# Uncharacterized membrane protein YubF (yubF) in Bacillus subtilis [O32082]

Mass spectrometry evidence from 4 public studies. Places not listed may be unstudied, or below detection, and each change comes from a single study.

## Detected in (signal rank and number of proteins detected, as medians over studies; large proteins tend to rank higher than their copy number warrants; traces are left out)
* cultured cells | no. 570 of 1800 (3 studies, 440 to 650)
* pellicle biofilm | no. 1600 of 2500 (1 study)

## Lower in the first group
* 3% ethanol (60 min) vs untreated, in rsbRA/rsbS stop-codon strain, in Bacillus subtilis PY79 cells with stop codons in rsbRA and rsbS and deletion of other stressosome components: 1.6x (n=3)